== Glycine max LOC100816763, proline--tRNA ligase ==

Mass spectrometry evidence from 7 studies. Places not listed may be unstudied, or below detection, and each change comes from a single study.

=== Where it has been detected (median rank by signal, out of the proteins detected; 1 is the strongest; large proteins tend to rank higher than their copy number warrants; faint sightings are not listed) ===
- root — no. 260 of 5500 (1 study)
- radicle — no. 330 of 3100 (1 study)
- seed — no. 660 of 3500 (1 study)
- tofu — no. 440 of 1300 (1 study)
- leaf — no. 900 of 4500 (2 studies, 540 to 1300)
- miso (microbial community with Glycine max) — no. 480 of 1200 (1 study)
- alternative protein food — no. 1700 of 4300 (1 study)

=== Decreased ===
- low phosphate vs high phosphate, in first trifoliate leaves of soybean (Williams 82) seedlings grown hydroponically: 1.7-fold (n=3)